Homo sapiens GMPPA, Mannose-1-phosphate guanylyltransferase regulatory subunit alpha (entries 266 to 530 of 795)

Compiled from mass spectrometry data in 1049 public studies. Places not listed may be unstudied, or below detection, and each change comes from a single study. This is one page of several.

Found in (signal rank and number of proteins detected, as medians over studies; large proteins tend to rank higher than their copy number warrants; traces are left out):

U2OS cells; rank 2000 of 5400 (17 studies, middle half 1700 to 2300)
oral squamous cell carcinoma tissue; rank 1100 of 1700 (1 study)
Burkitt lymphoma tumor; rank 1900 of 4900 (1 study)
bone marrow mesenchymal stromal cells; rank 1900 of 4800 (2 studies, 1400 to 2500)
monocytes; rank 1500 of 2800 (3 studies, 1400 to 2100)
JHOC-5 cells; rank 2300 of 6900 (2 studies, 2100 to 2500)
monocytes (Homo sapiens with Zika virus); rank 1500 of 2800 (1 study)
cardiac fibroblasts; rank 1800 of 3900 (1 study)
2-cell embryo; rank 2200 of 6100 (1 study)
HEK293T cells; rank 2100 of 5600 (38 studies, middle half 1800 to 2600)
pericytes; rank 2300 of 6500 (1 study)
HLE-B3 cells; rank 1900 of 4600 (1 study)
MV4-11 cells; rank 2300 of 6300 (6 studies, 1400 to 2900)
HepAD38 cells; rank 1900 of 4400 (1 study)
RCC4 cells; rank 2300 of 6300 (1 study)
skin mast cells; rank 1500 of 2900 (1 study)
adipose-derived stem cells; rank 1600 of 3100 (1 study)
skull bone marrow; rank 1900 of 4300 (1 study)
THP-1 cells; rank 2100 of 5500 (14 studies, middle half 1800 to 2800)
LP-1 cells; rank 2600 of 8100 (1 study)
chronic lymphocytic leukemia cells; rank 1800 of 3800 (3 studies, 1700 to 2600)
LS174T cells; rank 2000 of 4700 (2 studies)
BJ fibroblasts; rank 1400 of 2500 (1 study)
breast; rank 2300 of 6600 (2 studies, 2200 to 2500)
MOLT-4 cells; rank 2100 of 5600 (2 studies, 2100 to 2200)
HFFF-TERT fibroblasts (Homo sapiens with Vaccinia virus); rank 2400 of 6900 (2 studies, 1900 to 2900)
mature monocyte-derived dendritic cells (Homo sapiens with human herpesvirus 1); rank 1800 of 3800 (1 study)
SIG-M5 cells; rank 2200 of 5800 (1 study)
bone marrow reticulocytes; rank 1200 of 1700 (1 study)
SKOV3-IP1 cells; rank 2300 of 6300 (1 study)
Hs 578T cells; rank 2200 of 5600 (2 studies)
HEL92.1.7 cells; rank 2200 of 5800 (1 study)
olfactory bulb; rank 1700 of 3300 (1 study)
JSQ-3 cells; rank 1700 of 3300 (1 study)
MCF-7 cells; rank 2200 of 5900 (23 studies, middle half 1800 to 2700)
Tig120 fibroblasts; rank 1700 of 3500 (1 study)
HFFF-TERT fibroblasts; rank 2400 of 6900 (2 studies, 1900 to 3000)
trophoblast stem cells; rank 2100 of 5200 (2 studies, 1700 to 2500)
colon submucosa/wall; rank 1600 of 3000 (1 study)
iPSC-derived astrocytes (Homo sapiens with JC polyomavirus); rank 2500 of 7600 (1 study)
BxPC-3 cells; rank 1700 of 3400 (2 studies)
mitral valve; rank 1600 of 3000 (1 study)
intestine; rank 1500 of 2600 (1 study)
IMR-32 cells; rank 1600 of 3200 (1 study)
RC-K8 cells; rank 2600 of 7800 (1 study)
RPMI-8226 cells; rank 2300 of 6200 (2 studies, 2200 to 2400)
HFFF2 cells; rank 2400 of 6700 (1 study)
low-grade serous ovarian carcinoma cell lines; rank 2200 of 5500 (1 study)
fibroblasts (Homo sapiens with Murine respirovirus); rank 2500 of 7300 (1 study)
aortic smooth muscle cells; rank 2100 of 5300 (1 study)
memory T cells; rank 2200 of 5500 (1 study)
induced hepatocytes; rank 2300 of 5900 (1 study)
carotid atherosclerotic plaque; rank 2000 of 4400 (1 study)
H1299 cells; rank 2500 of 7300 (3 studies, 2200 to 2900)
colorectal adenoma; rank 2100 of 5200 (2 studies, 1500 to 2700)
OCI-AML5 cells; rank 2300 of 5900 (1 study)
MDA-MB-468 cells; rank 2300 of 6200 (4 studies, 1400 to 2900)
NCI-H1568 cells; rank 2500 of 7200 (1 study)
adrenal gland; rank 2400 of 6300 (3 studies, 2200 to 3200)
A431 cells; rank 2600 of 7900 (3 studies, 2400 to 5200)
HepaRG cells; rank 1400 of 2300 (2 studies)
induced pluripotent stem cells; rank 2600 of 7700 (15 studies, middle half 1900 to 3000)
BT-549 cells; rank 2300 of 5900 (4 studies, 1700 to 3600)
hTERT-BJ-5ta fibroblasts; rank 1400 of 2300 (1 study)
H441 cells; rank 2600 of 7700 (2 studies, 2500 to 2700)
sputum; rank 1400 of 2200 (2 studies, 1200 to 1600)
kidney cortex; rank 2000 of 4600 (2 studies, 1700 to 2300)
breast tumor; rank 2000 of 4400 (6 studies, 1100 to 2600)
NB1 cells; rank 2700 of 8300 (2 studies, 2200 to 3300)
HUVEC; rank 2400 of 6300 (6 studies, 1400 to 2500)
iPSC-derived myoblasts; rank 2300 of 5700 (1 study)
fibroblasts; rank 2500 of 6800 (5 studies, 1400 to 3700)
frontal cortex; rank 2200 of 5300 (2 studies, 1800 to 2600)
RERF-LC-KJ cells; rank 1700 of 3300 (1 study)
Ramos cells; rank 2400 of 6600 (3 studies, 2300 to 3000)
myoblasts; rank 1800 of 3400 (1 study)
medulloblastoma; rank 2700 of 7700 (2 studies, 2200 to 3100)
SGBS preadipocytes; rank 1500 of 2600 (1 study)
A-498 cells; rank 2200 of 5300 (2 studies, 2200 to 2300)
HT-1080 cells; rank 2500 of 6600 (4 studies, 2100 to 4000)
MCF10A cells; rank 2600 of 7300 (4 studies, 2400 to 2700)
skeletal muscle; rank 1700 of 3000 (2 studies, 880 to 2500)
metastatic tumor; rank 1400 of 2100 (1 study)
pancreatic cancer cells; rank 2600 of 7000 (2 studies, 2000 to 3100)
brain; rank 2100 of 4900 (4 studies, 1200 to 2700)
NCI-H838 cells; rank 1700 of 3100 (1 study)
H226 cells; rank 1700 of 3100 (1 study)
brainstem; rank 1900 of 4000 (1 study)
adipocytes; rank 1900 of 3700 (2 studies, 1500 to 2300)
Calu-3 cells; rank 2700 of 7400 (2 studies, 1800 to 3500)
NB4 cells; rank 2400 of 6000 (1 study)
OVSAHO cells; rank 2200 of 5000 (1 study)
ES-2 cells; rank 2100 of 4800 (1 study)
EOL-1 cells; rank 2400 of 5900 (1 study)
naive pluripotent stem cells; rank 2000 of 4300 (1 study)
THP-1 macrophages; rank 2200 of 4900 (7 studies, 1800 to 3600)
22Rv1 cells; rank 2400 of 6000 (5 studies, 2100 to 3400)
HCT116 cells; rank 2400 of 5800 (27 studies, middle half 2000 to 2700)
Ishikawa cells; rank 2300 of 5400 (2 studies, 1600 to 2900)
skin; rank 2100 of 4700 (5 studies, 1700 to 2300)
small airway; rank 1600 of 2600 (1 study)
left ventricle; rank 2300 of 5600 (4 studies, 1900 to 2800)
foreskin fibroblasts; rank 1700 of 3000 (3 studies, 1100 to 1800)
Panc 10.05 cells; rank 2300 of 5500 (1 study)
SK-MEL-2 cells; rank 2500 of 6600 (1 study)
JeKo-1 cells; rank 2300 of 5500 (1 study)
dentate gyrus; rank 2200 of 4900 (1 study)
trophectoderm stem cells; rank 1700 of 3000 (1 study)
cytotrophoblast progenitor cells; rank 1700 of 2900 (1 study)
visceral adipose tissue; rank 1600 of 2500 (1 study)
TT cells; rank 2800 of 8100 (1 study)
UT-7 cells; rank 2400 of 5900 (1 study)
mammary epithelial and breast cancer cell lines; rank 2100 of 4300 (1 study)
skeletal muscle myotubes; rank 1800 of 3400 (2 studies, 1600 to 2100)
myoblasts (Homo sapiens with Zika virus); rank 1800 of 3300 (1 study)
astrocytes; rank 2000 of 4000 (3 studies, 1500 to 3600)
cholangiocytes; rank 2700 of 7500 (1 study)
T47D cells; rank 2100 of 4300 (8 studies, middle half 1700 to 2200)
myotubes; rank 1900 of 3500 (2 studies, 1400 to 2400)
RPE1 cells; rank 2000 of 3800 (4 studies, 1600 to 2600)
pancreatic tumor epithelium; rank 1800 of 3200 (1 study)
right atrium; rank 2300 of 5200 (2 studies, 1900 to 2700)
Caco-2 cells; rank 2300 of 5200 (5 studies, 1900 to 3000)
leukemic stem/progenitor cells; rank 2800 of 7800 (1 study)
QBI-293 cells; rank 2700 of 7000 (1 study)
HEK293A cells; rank 2100 of 4400 (1 study)
carotid artery; rank 1500 of 2200 (1 study)
melanoma tumor; rank 1700 of 2700 (1 study)
VL-17A cells; rank 2500 of 6100 (1 study)
HBEC3-KT cells; rank 2200 of 4600 (1 study)
DLD-1 cells; rank 2200 of 4600 (7 studies, 1600 to 2600)
AGS cells; rank 2300 of 5300 (3 studies, 1700 to 2500)
SK-OV-3 cells; rank 2200 of 4900 (2 studies, 1900 to 2600)
activated CD4+ T cells; rank 1900 of 3400 (1 study)
synovial membrane; rank 2700 of 7000 (1 study)
LM2 cells; rank 2800 of 7400 (1 study)
pancreatic cancer cell lines; rank 1900 of 3500 (1 study)
H4 cells; rank 2300 of 5100 (1 study)
SW480 and SW620 cells; rank 1900 of 3700 (1 study)
MCF7 and T47D cells; rank 2800 of 7400 (1 study)
A375 cells; rank 2500 of 6100 (11 studies, middle half 2100 to 2700)
heart left ventricle; rank 2400 of 5500 (3 studies, 2100 to 2500)
TEX cells; rank 2700 of 6800 (1 study)
T24 cells; rank 2100 of 4400 (4 studies, 930 to 3500)
colon organoids; rank 2400 of 5400 (2 studies, 1800 to 2900)
SW480 cells; rank 2800 of 7400 (6 studies, 1500 to 3500)
tonsil; rank 1900 of 3600 (2 studies, 1500 to 2400)
RD cells; rank 2900 of 7700 (2 studies, 2300 to 3400)
ascending colon; rank 1500 of 2300 (1 study)
HaCaT cells; rank 2700 of 7100 (4 studies, 1900 to 2800)
SQ20B cells; rank 1900 of 3200 (1 study)
luminal progenitor cells; rank 2500 of 5800 (1 study)
pericytes (Homo sapiens with Human immunodeficiency virus 1 with Severe acute respiratory syndrome coronavirus 2); rank 2600 of 6500 (1 study)
SK-N-BE(2)-C cells; rank 2200 of 4700 (1 study)
A549 cells; rank 2700 of 6700 (22 studies, middle half 2300 to 3200)
uterine fluid; rank 1600 of 2400 (1 study)
HT-29 cells; rank 3000 of 8300 (4 studies, 2500 to 3700)
LN-229 cells; rank 1800 of 2900 (1 study)
1BR3-hTERT cells; rank 2800 of 7400 (1 study)
ovarian carcinoma; rank 2200 of 4400 (1 study)
craniopharyngioma; rank 2400 of 5300 (1 study)
embryoid bodies; rank 2800 of 7200 (1 study)
WI-38 cells; rank 1700 of 2500 (1 study)
LS1034 cells; rank 2900 of 7900 (1 study)
LNCaP AI cells; rank 2700 of 6700 (1 study)
pericytes (Homo sapiens with Severe acute respiratory syndrome coronavirus 2); rank 2700 of 6500 (1 study)
Caki-2 cells; rank 1900 of 3300 (1 study)
ABC-1 cells; rank 1900 of 3300 (1 study)
OCI-AML2 cells; rank 2400 of 5200 (2 studies)
anus; rank 1700 of 2600 (1 study)
HEK293 cells; rank 2700 of 6500 (40 studies, middle half 2000 to 3300)
conventional CD4+ T cells; rank 1800 of 3000 (1 study)
A549-ACE2 cells; rank 2500 of 5700 (3 studies, 2200 to 3200)
tumor pericytes; rank 2500 of 5600 (1 study)
ECRF24 cells; rank 1900 of 3300 (1 study)
regulatory T cells; rank 1900 of 3100 (1 study)
Mono-Mac-6 cells; rank 2600 of 6000 (1 study)
PC-3 and PC-3M cells; rank 1700 of 2600 (1 study)
cancer-associated fibroblasts; rank 2800 of 6700 (2 studies, 2200 to 3400)
ML-2 cells; rank 2600 of 5800 (1 study)
white matter; rank 2500 of 5200 (2 studies, 1700 to 3200)
A549-ACE2 cells (Homo sapiens with Severe acute respiratory syndrome-related coronavirus); rank 2600 of 5700 (1 study)
HL-60 cells; rank 2600 of 5700 (3 studies, 1500 to 3300)
MDA-MB-231 cells; rank 2500 of 5300 (26 studies, middle half 2100 to 2900)
HMC3 cells; rank 3100 of 8100 (2 studies, 1700 to 4400)
U251 cells; rank 2500 of 5400 (3 studies, 2100 to 3600)
bronchoalveolar lavage fluid; rank 2300 of 4600 (1 study)
transplanted colon organoids; rank 2300 of 4700 (1 study)
BT40 cells; rank 2300 of 4600 (1 study)
A1847 cells; rank 2300 of 4400 (1 study)
giant cell tumor of bone cells; rank 2900 of 7000 (1 study)
KG-1 cells; rank 2700 of 6000 (1 study)
PLB-985 cells; rank 2600 of 5900 (1 study)
UM-UC-3 cells; rank 2200 of 4100 (2 studies, 2000 to 2400)
CD3+ T cells; rank 1900 of 3100 (1 study)
urinary bladder; rank 2300 of 4600 (1 study)
A549-ACE2 cells (Homo sapiens with Severe acute respiratory syndrome coronavirus 2); rank 2600 of 5700 (3 studies, 2300 to 3200)
stem cell-derived cardiomyocyte aggregates; rank 2200 of 4000 (1 study)
H460 cells; rank 2800 of 6500 (1 study)
cancer cell lines; rank 2900 of 6900 (2 studies, 2500 to 3300)
iPSC-derived endothelial cells; rank 2900 of 6700 (1 study)
cerebral cortex; rank 2600 of 5500 (4 studies, 1700 to 3600)
iPSC-derived cardiac cells; rank 2900 of 6800 (1 study)
kidney tubular epithelial cells; rank 3300 of 9200 (1 study)
iPSC-derived neurons; rank 2900 of 6800 (6 studies, 2500 to 5100)
Caco-2 cells (Homo sapiens with Severe acute respiratory syndrome coronavirus 2); rank 2500 of 5100 (4 studies, 2000 to 3000)
OCI-AML3 cells; rank 2700 of 6000 (1 study)
Hs 766T cells; rank 1800 of 2700 (1 study)
bladder cancer cell lines; rank 2400 of 4900 (1 study)
RS4;11 cells; rank 2700 of 5800 (1 study)
MM6 cells; rank 2700 of 5900 (1 study)
ARPE-19 cells; rank 2800 of 6600 (2 studies, 1900 to 3700)
OMM2.5 cells; rank 2000 of 3400 (1 study)
AMO-1 cells; rank 2600 of 5300 (1 study)
cortical organoids; rank 2500 of 4800 (3 studies, 1800 to 2900)
NIH:OVCAR-3 cells; rank 2500 of 4900 (1 study)
KM12SM cells; rank 2900 of 6700 (1 study)
MDA-MB-231-LM2 cells; rank 2600 of 5600 (1 study)
osteosarcoma cells; rank 3000 of 7100 (1 study)
pluripotent stem cell-derived neurons; rank 2300 of 4100 (1 study)
meibomian gland carcinoma cells; rank 2200 of 3800 (1 study)
telencephalic organoids; rank 2700 of 5900 (1 study)
MOLM-13 cells; rank 2700 of 5800 (3 studies, 1600 to 3100)
KG-1a cells; rank 2800 of 6000 (1 study)
occipital artery; rank 2300 of 4200 (1 study)
fibroblastic foci; rank 1900 of 2700 (1 study)
SW620 cells; rank 3000 of 6800 (3 studies, 2100 to 3700)
THP-1 macrophages (Homo sapiens with Vaccinia virus); rank 3100 of 7200 (1 study)
T2 cells; rank 2500 of 4700 (1 study)
OMM2.3 cells; rank 2100 of 3300 (1 study)
macrophages; rank 2200 of 3900 (1 study)
ME-1 cells; rank 2700 of 5800 (1 study)
neural progenitor cells; rank 3100 of 7300 (3 studies, 2900 to 4300)
anterior lens capsule; rank 2700 of 5500 (1 study)
A549 cells (Homo sapiens with Influenza B virus); rank 2600 of 5300 (1 study)
HFFF-TERT fibroblasts (Homo sapiens with Human betaherpesvirus 5); rank 3000 of 7000 (2 studies, 2200 to 3900)
K562 cells; rank 2900 of 6200 (19 studies, middle half 2400 to 3500)
neural stem cells; rank 3300 of 8400 (2 studies, 2900 to 3800)
iPSC-derived cardiomyocytes; rank 2900 of 6400 (4 studies, 2700 to 3600)
U1 cells (Homo sapiens with Human immunodeficiency virus 1); rank 2900 of 6400 (1 study)
circulating osteoprogenitor cells; rank 2000 of 2900 (1 study)
OVCAR-3 cells; rank 3400 of 8700 (2 studies, 2100 to 4700)
prostate cancer cells; rank 3400 of 8400 (2 studies, 2400 to 4300)
intermediate monocytes; rank 2400 of 4100 (1 study)
subcutaneous adipose tissue; rank 2500 of 4800 (2 studies, 1700 to 3400)
iris; rank 1900 of 2800 (1 study)
OE19 cells; rank 2100 of 3200 (1 study)
OCI-Ly1 cells; rank 3300 of 7900 (1 study)
A549 cells (Homo sapiens with Human adenovirus C serotype 5); rank 2800 of 5600 (1 study)
embryonic stem cells; rank 3100 of 7200 (5 studies, 2600 to 3800)
451Lu cells; rank 2300 of 4000 (1 study)
valve interstitial cells; rank 3200 of 7600 (1 study)
induced regulatory T cells; rank 2200 of 3500 (1 study)
temporal artery; rank 2400 of 4200 (1 study)
naive T cells; rank 2700 of 5400 (1 study)
C3A cells; rank 2200 of 3400 (1 study)
MD55A3 cells; rank 3300 of 7700 (1 study)
NCI-H1650 cells; rank 2200 of 3300 (1 study)
KMS-34 cells; rank 2600 of 4700 (1 study)
AML blasts; rank 2800 of 5800 (2 studies, 2300 to 3400)
THP-1 cells (Homo sapiens with Mycobacterium marinum); rank 2100 of 3100 (1 study)
HGEK-16 gingival keratinocytes (Homo sapiens with Aggregatibacter actinomycetemcomitans); rank 2200 of 3300 (1 study)
lung microvascular endothelial cells; rank 2500 of 4600 (1 study)
HaCaT cells (Homo sapiens with Human alphaherpesvirus 1); rank 2900 of 5800 (1 study)
LM3 cells; rank 2700 of 5300 (1 study)